Rattus norvegicus Glutathione peroxidase 2 (Gpx2) [P83645]

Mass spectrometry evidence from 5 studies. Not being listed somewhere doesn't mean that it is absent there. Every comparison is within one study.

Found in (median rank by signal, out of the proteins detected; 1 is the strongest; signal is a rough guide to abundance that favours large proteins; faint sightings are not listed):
- bronchoalveolar lavage fluid  #240 of 470 (1 study)
- colon  #920 of 1800 (1 study)
- lung  #2400 of 7600 (2 studies, 1800 to 2900)
- kidney tubules  #3900 of 5900 (1 study)

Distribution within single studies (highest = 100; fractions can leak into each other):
- lung 100

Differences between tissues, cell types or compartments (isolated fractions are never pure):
- Rattus norvegicus; lung vs kidney: quantified only in lung (n=4)